**palmitoyl-protein hydrolase (LYPLA2) in Gallus gallus**

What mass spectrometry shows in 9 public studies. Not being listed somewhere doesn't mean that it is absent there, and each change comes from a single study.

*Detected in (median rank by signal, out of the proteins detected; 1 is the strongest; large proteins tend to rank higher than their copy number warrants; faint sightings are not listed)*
• chondrogenic micromass culture	rank 480 of 5900 (1 study)
• brain	rank 530 of 6300 (1 study)
• DT40 cells	rank 1100 of 5100 (2 studies, 600 to 1500)
• bursa of Fabricius (Gallus gallus with Reticuloendotheliosis virus)	rank 1500 of 5600 (1 study)
• embryonic fibroblasts	rank 990 of 2300 (1 study)
• liver	rank 1700 of 5300 (1 study)
• midbrain	rank 2200 of 5800 (1 study)

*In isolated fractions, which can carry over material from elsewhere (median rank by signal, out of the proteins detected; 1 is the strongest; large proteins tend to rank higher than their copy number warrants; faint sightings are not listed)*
• DT40 cells, chromatin	rank 410 of 4200 (1 study)

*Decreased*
• day 15 vs day 1 of chondrogenic culture — chondrogenic micromass cultures from chicken embryonic limb bud chondroprogenitor cells — 2-fold (n=3)

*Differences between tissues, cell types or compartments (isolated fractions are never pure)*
• migrasomes (trypsin) vs cell body — Gallus gallus embryo cells — 1.7-fold lower (n=2)